**Ugt1a6a – UDP-glucuronosyltransferase, Rattus norvegicus**

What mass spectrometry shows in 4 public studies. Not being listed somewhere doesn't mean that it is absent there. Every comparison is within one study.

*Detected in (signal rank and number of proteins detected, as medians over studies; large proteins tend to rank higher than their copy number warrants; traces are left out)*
biotube graft: no. 200 of 1600 (1 study)
INS-1E cells: no. 2700 of 10000 (1 study)
prostate: no. 1800 of 3900 (1 study)

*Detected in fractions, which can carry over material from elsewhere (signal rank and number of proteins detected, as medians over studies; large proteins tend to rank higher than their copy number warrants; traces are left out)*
liver, microsomes: no. 400 of 5400 (1 study)
INS-1E cells, membranes: no. 1100 of 9300 (1 study)

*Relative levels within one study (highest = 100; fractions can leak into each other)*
fractions of INS-1E cells: membranes 100, whole 32, nucleus 16

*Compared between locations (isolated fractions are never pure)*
membrane fraction vs total lysate, in Rattus norvegicus INS-1E cells: 2.5x higher (n=3)
nucleus vs total lysate, in Rattus norvegicus INS-1E cells: 1.9x lower (n=3)